C1S (Complement C1s subcomponent) in Bos taurus [F1MJ12]

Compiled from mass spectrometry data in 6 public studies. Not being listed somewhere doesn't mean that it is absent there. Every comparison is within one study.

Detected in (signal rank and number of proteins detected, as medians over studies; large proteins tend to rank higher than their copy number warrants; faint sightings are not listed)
- vitreous humor  #210 of 1200 (1 study)
- blood serum  #150 of 400 (1 study)
- blood plasma  #110 of 180 (1 study)
- submandibular gland  #2200 of 3100 (1 study)

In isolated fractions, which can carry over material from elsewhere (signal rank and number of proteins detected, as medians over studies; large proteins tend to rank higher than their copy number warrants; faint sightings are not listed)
- fetal bovine serum, small extracellular vesicles  #72 of 800 (1 study)

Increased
- culture medium of knee articular cartilage explants from 1-2-week-old calves | TNFα/IL-6/sIL-6R cytokines vs untreated | 10-fold (n=3)
- culture medium of knee articular cartilage explants from 1-2-week-old calves | injury plus cytokines vs untreated | 13-fold (n=3)
- culture medium of knee articular cartilage explants from 1-2-week-old calves | dexamethasone vs untreated | 1.5-fold (n=3)

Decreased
- culture medium of knee articular cartilage explants from 1-2-week-old calves | dexamethasone vs none, both with cytokines | 1.7-fold (n=3)
- culture medium of knee articular cartilage explants from 1-2-week-old calves | dexamethasone vs none, both with injury plus cytokines | 1.6-fold (n=3)